Title: Mus musculus Bmp7 Bone morphogenetic protein 7

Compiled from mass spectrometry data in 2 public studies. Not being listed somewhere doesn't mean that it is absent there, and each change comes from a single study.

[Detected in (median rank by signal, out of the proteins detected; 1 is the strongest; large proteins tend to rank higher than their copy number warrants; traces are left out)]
* posterior presomitic mesoderm — rank 2600 of 7800 (1 study)
* somites — rank 3300 of 7800 (1 study)
* anterior presomitic mesoderm — rank 3400 of 7800 (1 study)

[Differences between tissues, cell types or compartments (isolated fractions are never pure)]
* Mus musculus | dorsal spinal cord vs dorsal root ganglia | quantified only in Spinal cord (n=6)